# Human serum metabolites in early disseminated Lyme disease compared with healthy controls

Early disseminated Lyme disease means Borrelia bacteria have spread beyond the tick bite site, causing multiple erythema migrans lesions or problems such as neuroborreliosis. Serum from patients taken before antibiotic treatment was compared with serum from healthy people from Lyme-endemic and non-endemic areas. Samples were analysed by reversed-phase LC-MS in positive ion mode for a selected panel of metabolites.

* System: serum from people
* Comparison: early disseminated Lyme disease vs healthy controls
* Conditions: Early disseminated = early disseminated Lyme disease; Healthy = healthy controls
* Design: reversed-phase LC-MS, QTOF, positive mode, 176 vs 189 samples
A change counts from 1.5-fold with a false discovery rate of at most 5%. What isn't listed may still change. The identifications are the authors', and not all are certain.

Of 22 compounds tested, 7 were higher and none lower in “Early disseminated” than in “Healthy”.

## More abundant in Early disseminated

| Molecule | Fold | Same direction in |
| --- | --- | --- |
| 12-Oxo-LTB4 | 5.5× | 127/176 |
| HETE | 3.3× | 125/176 |
| LPC O-18:0 | 3.2× | 130/176 |
| Glycochenodeoxycholic acid | 2.4× | 134/176 |
| Arachidonic acid | 2.3× | 125/176 |
| Glycocholic acid | 2.2× | 124/176 |
| Sphingosine 16:0;O2 | 1.8× | 132/176 |

The largest increases are in the arachidonic acid products 12-oxo-LTB4, a breakdown product of the inflammatory leukotriene LTB4, and HETE. This may point to heightened lipoxygenase-driven inflammation. The ether lysophospholipid LPC O-18:0, glycine-conjugated primary bile acids and arachidonic acid itself are also raised. The HETE feature does not distinguish positional isomers.